## Sus scrofa Uncharacterized protein (UBP1)

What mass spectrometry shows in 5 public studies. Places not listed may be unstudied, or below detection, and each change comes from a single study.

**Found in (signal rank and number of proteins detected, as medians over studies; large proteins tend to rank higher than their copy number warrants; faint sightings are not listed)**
• endometrium	#1600 of 5100 (1 study)
• pancreatic ductal organoids	#4300 of 8300 (1 study)
• pancreas	#4200 of 6900 (1 study)
• liver	#3900 of 5600 (1 study)

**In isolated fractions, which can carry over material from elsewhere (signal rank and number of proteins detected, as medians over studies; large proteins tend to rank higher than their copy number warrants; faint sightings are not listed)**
• artery, decellularized extracellular matrix	#200 of 2400 (1 study)